Ywhaq – 14-3-3 protein theta, Mus musculus [P68254] (entries 1 to 292 of 585)

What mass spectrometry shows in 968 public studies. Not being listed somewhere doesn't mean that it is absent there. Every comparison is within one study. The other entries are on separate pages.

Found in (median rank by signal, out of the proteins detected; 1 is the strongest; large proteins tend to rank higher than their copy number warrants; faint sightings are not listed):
pancreatic cancer organoids [rank 34 of 5100 (1 study)]
olfactory bulb [rank 29 of 3600 (3 studies, 23 to 99)]
frontal cortex [rank 38 of 4200 (3 studies, 35 to 470)]
mini-oocytes [rank 52 of 6000 (1 study)]
cortical GFP-negative cells [rank 48 of 3900 (2 studies, 32 to 64)]
pancreatic cancer cells [rank 75 of 7100 (1 study)]
Hoxb8 progenitor cells [rank 66 of 4800 (1 study)]
midbrain [rank 70 of 5100 (1 study)]
C2C12 myoblasts [rank 44 of 1700 (1 study)]
pancreatic islets [rank 80 of 5500 (7 studies, 18 to 190)]
iKras PDAC cells [rank 80 of 5100 (1 study)]
full-grown oocytes [rank 67 of 3200 (2 studies, 63 to 71)]
peripheral nerve [rank 67 of 2900 (1 study)]
inhibitory forebrain neurons [rank 76 of 3800 (1 study)]
brainstem [rank 90 of 5000 (2 studies, 73 to 110)]
intestinal dendritic cells [rank 32 of 580 (1 study)]
oocytes [rank 60 of 2000 (9 studies, middle half 41 to 77)]
cortical neurons (Mus musculus with West Nile virus) [rank 100 of 4800 (1 study)]
primary neurons [rank 100 of 5000 (2 studies, 84 to 130)]
cerebellum [rank 90 of 3500 (12 studies, middle half 67 to 140)]
pluripotent stem cells [rank 130 of 7000 (1 study)]
embryonic cerebral cortex [rank 120 of 6200 (2 studies, 55 to 190)]
mIMCD-3 cells [rank 120 of 5100 (2 studies, 98 to 130)]
cortical neurons [rank 110 of 4900 (9 studies, middle half 99 to 170)]
morula [rank 81 of 2400 (4 studies, 52 to 270)]
2-cell embryo [rank 71 of 1800 (2 studies, 69 to 73)]
hematopoietic progenitor cells [rank 140 of 6600 (1 study)]
1-cell embryo [rank 75 of 2000 (2 studies, 66 to 84)]
peritoneal mast cells [rank 120 of 4700 (1 study)]
8-cell embryo [rank 74 of 1900 (4 studies, 66 to 260)]
hypothalamus [rank 110 of 3900 (9 studies, middle half 64 to 190)]
nucleus pulposus [rank 110 of 4300 (1 study)]
4-cell embryo [rank 74 of 1700 (4 studies, 71 to 230)]
ovary [rank 150 of 6900 (2 studies, 140 to 160)]
cone photoreceptors [rank 60 of 1100 (1 study)]
glomerular endothelial cells [rank 110 of 4000 (1 study)]
cortico-hippocampal neurons [rank 110 of 3800 (1 study)]
gastruloids [rank 130 of 5000 (1 study)]
AML12 cells [rank 120 of 4100 (3 studies, 110 to 230)]
striatum [rank 130 of 4700 (11 studies, middle half 90 to 180)]
posterior presomitic mesoderm [rank 160 of 7400 (1 study)]
cortical cultures [rank 97 of 2700 (2 studies, 81 to 110)]
kidney glomerulus [rank 180 of 8800 (1 study)]
renal proximal tubule cells [rank 90 of 2000 (1 study)]
germinal vesicle oocytes [rank 120 of 3800 (2 studies, 78 to 170)]
corpus callosum [rank 150 of 5100 (2 studies, 64 to 230)]
ventral mesencephalon [rank 78 of 1500 (1 study)]
NSC-34 cells [rank 160 of 6300 (1 study)]
spinal cord [rank 120 of 3300 (6 studies, 74 to 1200)]
calvarial osteoblasts [rank 150 of 4800 (1 study)]
hippocampal CA pyramidal cell layer [rank 130 of 3800 (1 study)]
medial forebrain bundle [rank 82 of 1500 (1 study)]
anterior presomitic mesoderm [rank 190 of 7500 (1 study)]
mesangial cells [rank 130 of 3500 (1 study)]
circle of Willis [rank 140 of 4000 (1 study)]
neural stem cells [rank 130 of 3600 (4 studies, 55 to 280)]
metaphase II oocytes [rank 90 of 1600 (1 study)]
caudate putamen [rank 86 of 1500 (1 study)]
somites [rank 200 of 7500 (1 study)]
hippocampal neurons [rank 190 of 7300 (2 studies, 95 to 290)]
thymus [rank 200 of 7800 (3 studies, 130 to 230)]
glomeruli [rank 230 of 9700 (1 study)]
head [rank 180 of 5800 (1 study)]
neuroblastoma tumor [rank 210 of 8200 (2 studies, 160 to 250)]
round spermatids [rank 180 of 6100 (2 studies, 120 to 250)]
Pfa1 cells [rank 150 of 4100 (1 study)]
γδT17 cells [rank 190 of 6100 (1 study)]
retinal progenitor cells [rank 170 of 4700 (1 study)]
pancreatic epithelial cells [rank 180 of 5400 (1 study)]
preMegE bone marrow progenitors [rank 160 of 4200 (1 study)]
spinal cord macrophages [rank 220 of 8400 (1 study)]
glomerulus [rank 160 of 4200 (5 studies, 120 to 570)]
MII oocytes [rank 150 of 3800 (4 studies, 24 to 230)]
forebrain excitatory neurons [rank 180 of 4700 (1 study)]
colon (Mus musculus with Citrobacter rodentium) [rank 180 of 4700 (1 study)]
cortical cultures (Mus musculus with Human alphaherpesvirus 1) [rank 170 of 4100 (1 study)]
embryo head [rank 230 of 7400 (1 study)]
reprogrammed hepatocytes [rank 160 of 3800 (1 study)]
testis [rank 180 of 4800 (10 studies, middle half 84 to 320)]
dorsal root ganglion [rank 240 of 7900 (3 studies, 170 to 840)]
abscess interface (Mus musculus with Staphylococcus aureus) [rank 130 of 2200 (1 study)]
cortex [rank 160 of 3400 (4 studies, 99 to 620)]
mixed forebrain culture [rank 160 of 3300 (1 study)]
pancreatic beta cells [rank 140 of 2700 (2 studies, 120 to 160)]
NCU10K cells [rank 170 of 3600 (1 study)]
Paneth cells [rank 190 of 4600 (1 study)]
forebrain [rank 190 of 4700 (2 studies, 140 to 240)]
embryonic stem cells [rank 200 of 4900 (26 studies, middle half 120 to 290)]
rod photoreceptors [rank 93 of 1100 (1 study)]
hippocampus [rank 180 of 4000 (46 studies, middle half 120 to 300)]
brain endothelial cells [rank 160 of 3100 (7 studies, 110 to 550)]
cultured hippocampal neurons [rank 190 of 4400 (1 study)]
brain [rank 190 of 4400 (48 studies, middle half 110 to 290)]
nucleus accumbens [rank 120 of 1700 (4 studies, 68 to 190)]
spleen T cells [rank 170 of 3300 (1 study)]
Paneth cells (Mus musculus with Salmonella enterica) [rank 200 of 4600 (1 study)]
NIH-3T3 cells [rank 190 of 4100 (10 studies, middle half 160 to 330)]
MH22a cells [rank 240 of 6300 (1 study)]
ventral tegmental area [rank 170 of 3200 (1 study)]
late 2-cell embryo [rank 220 of 5200 (2 studies)]
bEnd.3 cells [rank 220 of 5300 (2 studies, 120 to 330)]
cardiac outflow tract [rank 240 of 6200 (1 study)]
pre-B cells [rank 170 of 3000 (2 studies, 89 to 250)]
prefrontal cortex [rank 240 of 5600 (4 studies, 200 to 480)]
preCFU-E bone marrow progenitors [rank 210 of 4400 (1 study)]
retina [rank 180 of 3000 (16 studies, middle half 130 to 250)]
kidney abscess (Mus musculus with Staphylococcus aureus) [rank 150 of 2100 (1 study)]
peritoneal exudate cells [rank 220 of 4700 (1 study)]
C2C12 myotubes [rank 200 of 3700 (4 studies, 100 to 1200)]
neural retina [rank 260 of 6200 (2 studies, 130 to 390)]
astrocytes [rank 270 of 6800 (2 studies, 220 to 330)]
late 1-cell embryo [rank 240 of 5200 (2 studies, 230 to 250)]
MutuDC cells [rank 270 of 6400 (1 study)]
somatosensory cortex [rank 53 of 250 (1 study)]
small cell lung cancer cells [rank 260 of 5700 (1 study)]
cerebral cortex [rank 220 of 4400 (16 studies, middle half 170 to 390)]
Neuro-2a cells [rank 240 of 5200 (4 studies, 220 to 300)]
lung [rank 240 of 5000 (21 studies, middle half 150 to 370)]
natural killer cells [rank 230 of 4600 (2 studies, 170 to 290)]
oocytes and preimplantation embryos [rank 180 of 2600 (1 study)]
neural progenitor cells [rank 170 of 2400 (3 studies, 63 to 250)]
blood progenitor cells [rank 310 of 8300 (1 study)]
sublingual gland [rank 220 of 3900 (1 study)]
gonadal white adipocytes [rank 300 of 7600 (1 study)]
lens fiber cells [rank 170 of 2300 (1 study)]
neocortex [rank 250 of 5100 (1 study)]
Purkinje cells [rank 180 of 2600 (1 study)]
motor cortex [rank 160 of 2100 (1 study)]
GT1-7 cells [rank 220 of 3700 (1 study)]
skin fibroblasts [rank 260 of 5400 (1 study)]
Hoxb8-derived neutrophils [rank 230 of 3900 (1 study)]
fetal liver HSPCs [rank 220 of 3800 (1 study)]
dentate gyrus granule cell layer [rank 220 of 3700 (1 study)]
CLU177 cells [rank 240 of 4100 (1 study)]
epididymal white adipose tissue [rank 260 of 4800 (5 studies, 190 to 320)]
sciatic nerve [rank 270 of 5500 (6 studies, 120 to 330)]
bone marrow-derived dendritic cells [rank 200 of 2900 (2 studies, 120 to 280)]
granulosa cells [rank 210 of 3200 (1 study)]
podocytes [rank 280 of 5500 (2 studies, 180 to 380)]
intestinal epithelial cells [rank 330 of 7300 (1 study)]
Hepa 1-6 cells [rank 300 of 6100 (2 studies, 250 to 360)]
stomach [rank 340 of 7700 (3 studies, 120 to 580)]
blastocyst [rank 260 of 4200 (5 studies, 130 to 630)]
BV-2 cells [rank 310 of 6000 (5 studies, 160 to 640)]
cortical astrocytes [rank 250 of 3900 (2 studies, 100 to 390)]
LM3 cells [rank 300 of 5800 (1 study)]
muscle stem cells [rank 310 of 5900 (2 studies, 300 to 310)]
spermatocytes [rank 330 of 7000 (1 study)]
MPC3 cells [rank 200 of 2500 (1 study)]
cancer-associated fibroblasts [rank 300 of 5500 (1 study)]
lung adenocarcinoma cells [rank 300 of 5500 (1 study)]
pericytes [rank 290 of 5000 (1 study)]
CGR8 cells [rank 320 of 6000 (1 study)]
mast cells [rank 330 of 6600 (1 study)]
middle cerebral artery [rank 140 of 1100 (1 study)]
embryonic fibroblasts [rank 290 of 4800 (26 studies, middle half 230 to 430)]
kidney medullary cells [rank 270 of 4200 (1 study)]
Hoxb8-derived macrophages [rank 300 of 5100 (2 studies, 280 to 320)]
medial prefrontal cortex [rank 210 of 2400 (1 study)]
suprachiasmatic nucleus [rank 160 of 1500 (1 study)]
activated B cells [rank 380 of 7800 (2 studies, 320 to 440)]
hematopoietic stem cells [rank 170 of 1500 (3 studies, 94 to 240)]
alveolar type 2 cells [rank 270 of 3700 (1 study)]
microglia [rank 330 of 5600 (10 studies, middle half 250 to 420)]
peritoneal macrophages [rank 360 of 6800 (1 study)]
subcutaneous white adipose tissue [rank 350 of 6100 (3 studies, 190 to 500)]
hepatoma cells [rank 420 of 8600 (1 study)]
back skin [rank 270 of 3600 (1 study)]
thalamus [rank 330 of 5200 (2 studies, 80 to 580)]
lung tumor [rank 330 of 5000 (2 studies, 310 to 340)]
LSK hematopoietic stem and progenitor cells [rank 180 of 1500 (1 study)]
small mesenteric artery [rank 150 of 1100 (1 study)]
colon [rank 270 of 3400 (11 studies, middle half 220 to 350)]
preosteoclasts [rank 350 of 5600 (1 study)]
tenocytes [rank 370 of 6200 (1 study)]
intestinal smooth muscle [rank 150 of 960 (1 study)]
aorta [rank 250 of 2800 (6 studies, 110 to 440)]
CD8+ T cells [rank 380 of 6500 (15 studies, middle half 270 to 670)]
cochlea [rank 170 of 1300 (1 study)]
marginal zone B cells [rank 330 of 4900 (1 study)]
splenic marginal zone B cells [rank 340 of 4900 (1 study)]
activated T cells [rank 230 of 2300 (1 study)]
TtT/GF cells [rank 220 of 2000 (1 study)]
RAW264.7 cells (Mus musculus with Streptococcus suis) [rank 260 of 2800 (1 study)]
cultured microglia [rank 410 of 7000 (1 study)]
bone marrow stromal cells [rank 140 of 800 (1 study)]
spleen [rank 390 of 6100 (13 studies, middle half 190 to 480)]
RIL-175 cells [rank 220 of 1900 (1 study)]
orthotopic ovarian tumor [rank 150 of 930 (1 study)]
lung fibroblasts [rank 420 of 7100 (1 study)]
embryo [rank 370 of 5400 (2 studies, 220 to 520)]
cecum [rank 330 of 4200 (1 study)]
CD4+ T cells [rank 400 of 6100 (9 studies, middle half 270 to 450)]
pancreas [rank 350 of 4800 (4 studies, 260 to 550)]
paw skin [rank 420 of 6900 (2 studies, 410 to 440)]
spinal cord stem cell cultures [rank 370 of 4900 (1 study)]
cerebral microvessels [rank 250 of 2300 (1 study)]
large intestine [rank 450 of 7300 (1 study)]
kidney tubules [rank 410 of 6100 (2 studies)]
T cells [rank 380 of 5100 (4 studies, 260 to 850)]
intestinal organoids [rank 360 of 4600 (3 studies, 310 to 440)]
bronchoalveolar lavage fluid [rank 180 of 1100 (3 studies, 130 to 380)]
forepaw [rank 330 of 3500 (1 study)]
adipose tissue [rank 450 of 6500 (1 study)]
prostate [rank 320 of 3100 (2 studies, 310 to 320)]
gonadal adipose tissue [rank 460 of 6400 (1 study)]
jejunum [rank 380 of 4500 (4 studies, 260 to 540)]
fibroblasts [rank 460 of 6400 (2 studies, 280 to 640)]
small intestine [rank 450 of 6000 (2 studies, 420 to 480)]
intestine [rank 450 of 6000 (4 studies, 200 to 1300)]
MC3T3 cells [rank 130 of 480 (1 study)]
J774A.1 cells [rank 450 of 5900 (1 study)]
ileum [rank 230 of 1600 (3 studies, 220 to 640)]
submandibular gland [rank 370 of 3900 (1 study)]
cytotoxic T cells [rank 480 of 6600 (5 studies, 470 to 620)]
C2C12 cells [rank 460 of 6100 (2 studies, 180 to 750)]
primary myoblasts [rank 420 of 5000 (2 studies, 350 to 500)]
splenic CD4+ T cells [rank 250 of 1700 (1 study)]
macrophages [rank 450 of 5500 (2 studies, 250 to 650)]
MIN6 cells [rank 460 of 5600 (2 studies, 400 to 520)]
Th2 cells [rank 530 of 7200 (2 studies, 170 to 900)]
lymph node fibroblastic reticular cells [rank 330 of 2800 (1 study)]
splenic red pulp macrophages [rank 510 of 6400 (1 study)]
kidney cortex [rank 270 of 1700 (2 studies, 160 to 380)]
RAW264.7 cells [rank 400 of 3800 (6 studies, 210 to 790)]
spinal cord neural stem cells [rank 470 of 5400 (1 study)]
bone marrow pro/pre-B cells [rank 420 of 4200 (1 study)]
AML cells [rank 490 of 5600 (1 study)]
lens [rank 360 of 3100 (2 studies, 180 to 540)]
activated CD4+ T cells [rank 450 of 4600 (2 studies, 350 to 540)]
T-cell blasts [rank 430 of 4100 (1 study)]
brown adipose tissue [rank 410 of 3800 (12 studies, middle half 260 to 500)]
immortalized bone marrow-derived macrophages [rank 460 of 4400 (5 studies, 300 to 1900)]
cortical thymic epithelial cells [rank 380 of 2900 (1 study)]
EpH4 cells [rank 300 of 1800 (1 study)]
activated splenocytes [rank 500 of 5000 (1 study)]
MEF cells [rank 510 of 5100 (1 study)]
CT26 cells [rank 330 of 2100 (1 study)]
spermatogonia [rank 560 of 5900 (2 studies, 370 to 740)]
distal colon [rank 570 of 6000 (1 study)]
bone marrow [rank 490 of 4400 (4 studies, 71 to 700)]
tear fluid [rank 270 of 1300 (2 studies, 240 to 300)]
trachea [rank 270 of 1300 (1 study)]
spleen B cells [rank 580 of 5900 (2 studies, 420 to 750)]
B cells [rank 590 of 6000 (3 studies, 210 to 830)]
kidney [rank 530 of 4800 (28 studies, middle half 340 to 660)]
amniotic fluid [rank 180 of 530 (1 study)]
ileum (Mus musculus with Schistosoma mansoni) [rank 250 of 1100 (1 study)]
naive CD8+ T cells [rank 530 of 4700 (2 studies, 75 to 980)]
proximal colon [rank 600 of 5900 (1 study)]
colonic mucus [rank 300 of 1500 (1 study)]
bone marrow-derived macrophages (Mus musculus with Mycobacterium avium) [rank 360 of 2100 (1 study)]
muscle satellite cells [rank 410 of 2700 (1 study)]
hippocampal slice culture [rank 330 of 1800 (1 study)]
liver endothelial cells [rank 500 of 4100 (1 study)]
Ba/F3 cells [rank 560 of 4900 (3 studies, 290 to 630)]
colon tuft cells [rank 230 of 830 (1 study)]
tail tendon [rank 390 of 2300 (1 study)]
subcutaneous adipose tissue [rank 640 of 6200 (2 studies, 350 to 940)]
mammary tumor cells [rank 430 of 2800 (2 studies, 160 to 710)]
bone marrow-derived dendritic cells (Mus musculus with Murine coronavirus) [rank 420 of 2600 (1 study)]
B16-F10 cells [rank 710 of 7400 (1 study)]
intestinal crypt (Paneth cell-enriched) [rank 260 of 1000 (1 study)]
colon crypt stem cells [rank 340 of 1600 (1 study)]
visceral adipose tissue [rank 670 of 6300 (2 studies, 300 to 1000)]
brain interstitial fluid [rank 190 of 510 (1 study)]
cardiac endothelial cells [rank 400 of 2100 (1 study)]
reticulocytes [rank 380 of 2000 (1 study)]
leukemia stem cells [rank 680 of 6100 (2 studies, 550 to 820)]
Y1 cells [rank 510 of 3400 (1 study)]
KPK cells [rank 530 of 3700 (1 study)]
monocytic MDSCs [rank 380 of 1900 (1 study)]
PMJ2-R cells [rank 170 of 370 (1 study)]
gonadal white adipose tissue [rank 290 of 1000 (1 study)]
colon secretory progenitor cells [rank 300 of 1100 (1 study)]
cortical projection neurons [rank 340 of 1400 (1 study)]
E0771 cells [rank 700 of 6000 (1 study)]
Hoxb8-FL cells [rank 470 of 2600 (1 study)]
Pfa1 embryonic fibroblasts [rank 400 of 1900 (1 study)]
thoracic aorta [rank 610 of 4400 (2 studies, 430 to 790)]
immortalized macrophages [rank 550 of 3400 (2 studies, 120 to 970)]
colon absorptive progenitor cells [rank 390 of 1600 (1 study)]
dentate gyrus [rank 590 of 3800 (2 studies, 500 to 670)]
B16 cells [rank 730 of 5600 (1 study)]
skin [rank 520 of 2600 (4 studies, 380 to 1000)]
3T3-L1 adipocytes [rank 560 of 3000 (1 study)]
synovial fluid [rank 460 of 2000 (1 study)]
LLC cells [rank 760 of 5500 (1 study)]
blood plasma [rank 430 of 1700 (2 studies, 280 to 580)]
naive CD4+ T cells [rank 610 of 3500 (4 studies, 270 to 960)]
lung neutrophils [rank 660 of 4000 (2 studies, 440 to 880)]
colon enterocytes [rank 410 of 1500 (1 study)]